Title: Gallus gallus ATP6V0D1, V-type proton ATPase subunit

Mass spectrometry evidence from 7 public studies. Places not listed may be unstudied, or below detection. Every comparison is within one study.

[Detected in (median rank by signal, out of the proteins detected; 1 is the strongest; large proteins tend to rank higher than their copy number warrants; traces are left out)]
- liver  #1200 of 5300 (1 study)
- chondrogenic micromass culture  #1900 of 5900 (1 study)
- embryonic fibroblasts  #1400 of 2300 (1 study)
- midbrain  #2400 of 5800 (1 study)
- DT40 cells  #2400 of 5100 (2 studies, 2300 to 2400)

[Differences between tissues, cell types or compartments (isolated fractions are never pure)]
- Gallus gallus embryo cells | migrasomes (collagen) vs cell body | 3.7× higher (n=3)
- Gallus gallus embryo cells | migrasomes (trypsin) vs cell body | 2.9× higher (n=2)